1-phosphatidylinositol 4,5-bisphosphate phosphodiesterase (PLCB1) in Sus scrofa

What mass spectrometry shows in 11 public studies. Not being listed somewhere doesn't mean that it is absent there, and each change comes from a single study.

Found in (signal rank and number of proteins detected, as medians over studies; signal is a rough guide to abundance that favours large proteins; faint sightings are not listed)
  cerebral cortex  no. 190 of 4600 (1 study)
  caudate nucleus  no. 260 of 5100 (1 study)
  left atrium  no. 1500 of 5200 (1 study)
  right atrium  no. 2100 of 5200 (1 study)
  lung  no. 2600 of 6100 (1 study)
  lung  no. 2300 of 4600 (1 study)
  kidney  no. 2200 of 3300 (1 study)
  pancreas  no. 3200 of 6500 (2 studies, 2400 to 3900)

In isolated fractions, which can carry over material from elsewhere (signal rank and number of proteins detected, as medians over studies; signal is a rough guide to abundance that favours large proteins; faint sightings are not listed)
  seminal plasma, extracellular vesicles  no. 270 of 1500 (4 studies, 180 to 300)

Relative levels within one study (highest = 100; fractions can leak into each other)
  left atrium 100, right atrium 50, right ventricle 5, left ventricle 3

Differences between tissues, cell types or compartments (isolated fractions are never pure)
  heart tissue biopsies of pigs; left atrium vs left ventricle: 34× higher (n=3)
  heart tissue biopsies of pigs; right atrium vs right ventricle: 10× higher (n=3)